# Plasmodium falciparum Conserved oligomeric Golgi complex subunit 3, putative (PF3D7_1335700)

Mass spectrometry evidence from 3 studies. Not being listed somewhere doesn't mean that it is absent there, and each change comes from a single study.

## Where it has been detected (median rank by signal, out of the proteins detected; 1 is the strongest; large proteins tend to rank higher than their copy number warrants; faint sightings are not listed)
* gametocytes — no. 1600 of 4300 (1 study)
* asexual blood stage (Plasmodium falciparum with Homo sapiens) — no. 2800 of 5900 (1 study)
* cultured cells — no. 2400 of 3900 (2 studies, 2400 to 2500)